**Mus musculus Pde8b, High affinity cAMP-specific and IBMX-insensitive 3',5'-cyclic phosphodiesterase 8B**

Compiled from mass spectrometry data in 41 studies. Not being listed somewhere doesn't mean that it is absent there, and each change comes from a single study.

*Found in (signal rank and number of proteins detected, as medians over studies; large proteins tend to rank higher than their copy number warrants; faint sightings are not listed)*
• corpus callosum | rank 1500 of 4500 (1 study)
• striatum | rank 2800 of 6500 (5 studies, 2400 to 3600)
• frontal cortex | rank 2600 of 5400 (2 studies, 2300 to 2900)
• retina | rank 3300 of 6700 (4 studies, 1100 to 5400)
• hippocampus | rank 3100 of 5800 (6 studies, 1800 to 4300)
• cerebral cortex | rank 3500 of 6600 (3 studies, 3400 to 4800)
• brain | rank 3700 of 6100 (11 studies, middle half 3000 to 4000)
• liver | rank 4400 of 8100 (2 studies, 1600 to 7200)
• prefrontal cortex | rank 4200 of 6300 (2 studies, 4100 to 4300)
• kidney | rank 4800 of 8200 (2 studies, 2300 to 7400)
• glomeruli | rank 5300 of 9700 (1 study)
• thalamus | rank 5100 of 8800 (1 study)
• lung | rank 6100 of 9400 (2 studies, 6000 to 6200)
• colon | rank 6000 of 8800 (1 study)

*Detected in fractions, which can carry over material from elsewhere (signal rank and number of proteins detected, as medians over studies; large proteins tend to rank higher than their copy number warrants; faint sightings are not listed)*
• striatum, synaptosomes | rank 2200 of 7800 (1 study)

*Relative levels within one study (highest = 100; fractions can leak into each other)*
• brain 100, liver 35, kidney 33
• frontal cortex 100, hippocampus 76, striatum 67, olfactory bulb 52, down to cerebellum 15

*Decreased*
• wild-type C. rodentium-attached cells (6 dpi) vs uninfected — EpCAM+ colonic epithelial cells sorted from distal colon of C57BL/6 mice — 1.5x (n=3)
• CCl4 vs olive oil control — liver of male C57BL/6 mice — 1.5x (n=3)

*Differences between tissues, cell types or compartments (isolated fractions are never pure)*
• cerebellum vs frontal cortex — Mus musculus — 6.3x lower (n=8)
• kidney vs brain — Mus musculus — 3.1x lower (n=2)
• liver vs brain — Mus musculus — 2x higher (n=2)
• liver vs brain — Mus musculus — 2.9x lower (n=2)
• lung vs liver, ZT7 — Mus musculus nuclear extract — quantified only in Lung ZT7 (n=3)
• lung vs liver, ZT10 — Mus musculus nuclear extract — quantified only in Lung ZT10 (n=3)

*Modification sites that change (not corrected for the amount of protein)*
• S25 phosphorylation (E9Q4S1): pilocarpine-induced status epilepticus vs mock treatment, both 24 h after, diazepam given to both — hippocampus of adult male C57BL/6N mice — 1.3x lower (n=4)